**Polar metabolites in feces of germ-free C57BL/6 mice (HILIC, negative mode)**

Stool pellets were collected from young adult male and female C57BL/6 mice raised germ-free, with no gut microbes. The extracts were profiled for polar metabolites by hydrophilic interaction chromatography and negative-mode mass spectrometry. Without bacteria, dietary carbohydrates and host-secreted compounds such as conjugated bile acids pass through the gut without microbial fermentation or modification.

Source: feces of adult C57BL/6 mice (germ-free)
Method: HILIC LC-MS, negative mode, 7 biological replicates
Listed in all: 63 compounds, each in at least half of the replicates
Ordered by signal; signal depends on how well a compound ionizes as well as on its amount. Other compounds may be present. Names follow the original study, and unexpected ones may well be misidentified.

1. Hexose
2. Pseudouridine
3. Taurocholic acid
4. Sorbitol
5. Glyceric acid
6. Uridine
7. Glucuronic acid
8. Sebacic acid
9. Ribitol
10. Suberic acid
11. Tetrahydroharman-3-carboxylic acid
12. Adipic acid or Methylglutaric acid
13. 3-Methylglutaconic acid
14. Hydroxybutyric acid or Hydroxyisobutyric acid
15. Quinic acid
16. cis-Aconitic acid
17. Glutamic acid
18. Taurodeoxycholic acid or Taurochenodeoxycholic acid
19. Malonic acid
20. Dihexose
21. Xanthine
22. 1-Methyluric acid
23. Quinolinic acid
24. 4-Hydroxymandelic acid
25. Aspartic acid
26. Uric acid
27. Glycocholic acid
28. Erythronic acid or Threonic acid
29. Lactic acid
30. Inosine
31. 2-Hydroxyglutaric acid
32. Uracil
33. Malic acid
34. 4-Pyridoxic acid
35. Thymine
36. Gentisic acid
37. Pantothenic acid
38. Isovaleric acid or Valeric acid or Methylbutyric acid
39. Cytidine
40. Fumaric acid or Maleic acid
41. Citric acid or Isocitric acid
42. Cholic acid
43. Adenine
44. Folic acid
45. Ketocaproic acid or Ketoisocaproic acid
46. Succinic acid
47. Xylose
48. Homovanillic acid
49. Levoglucosan
50. Hypoxanthine
51. 4-Hydroxybenzaldehyde
52. N-Acetylglutamic acid
53. 2-Hydroxyvaleric acid or 2-Hydroxyisovaleric acid
54. 3-Methyladipic acid or Pimelic acid
55. N-Acetylcarnosine
56. Xanthurenic acid
57. 2-Hydroxycaproic acid or 2-Hydroxyisocaproic acid
58. Oxalic acid
59. 2-Ketoisovaleric acid
60. 2-Isopropylmalic acid
61. 3-Carboxy-4-methyl-5-propyl-2-furanpropanoic acid
62. Nicotinic acid
63. Tartaric acid

Hexose, pseudouridine, taurocholic acid and sorbitol give the strongest signals, in line with sugars and sugar alcohols escaping fermentation and bile acids remaining taurine-conjugated when no microbes are present. Free cholic acid gives a far weaker signal than taurocholic acid. Signal intensities also depend on how well each compound ionizes, so ranks across different compounds are only a rough guide to relative amounts.